== Pgm2 (Phosphoglucomutase-2) in Cricetulus griseus ==

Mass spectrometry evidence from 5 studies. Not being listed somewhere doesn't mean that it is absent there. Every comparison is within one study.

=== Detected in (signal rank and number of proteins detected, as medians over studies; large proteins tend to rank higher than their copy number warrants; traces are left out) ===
- CHO-K1 cells: rank 550 of 4400 (3 studies, 180 to 610)
- CHO-K1GS cells: rank 1800 of 4700 (1 study)

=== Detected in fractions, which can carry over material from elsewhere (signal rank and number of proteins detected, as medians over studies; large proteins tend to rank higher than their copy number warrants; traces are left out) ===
- CHO cells, culture medium: rank 270 of 1400 (1 study)

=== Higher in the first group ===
- day 7 vs day 3 of fed-batch cultivation — CHO-K1 cells from 2 L bioreactor fed-batch cultivations — 2.6x (n=3)